sib1 – Hydroxamate-type ferrichrome siderophore peptide synthetase in Schizosaccharomyces pombe [Q9P7T1]

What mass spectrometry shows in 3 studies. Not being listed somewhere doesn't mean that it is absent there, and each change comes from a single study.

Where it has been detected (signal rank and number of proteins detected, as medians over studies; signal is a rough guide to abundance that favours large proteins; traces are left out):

• cultured cells: no. 1000 of 3000 (2 studies, 860 to 1200)

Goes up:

• phosphate-free medium for 4 h vs before starvation, in Schizosaccharomyces pombe whole-cell lysates: 2-fold
• phosphate-free medium for 8 h vs before starvation, in Schizosaccharomyces pombe whole-cell lysates: 2.8-fold
• phosphate-free medium for 12 h vs before starvation, in Schizosaccharomyces pombe whole-cell lysates: 2.8-fold
• phosphate-free medium for 24 h vs before starvation, in Schizosaccharomyces pombe whole-cell lysates: 2.3-fold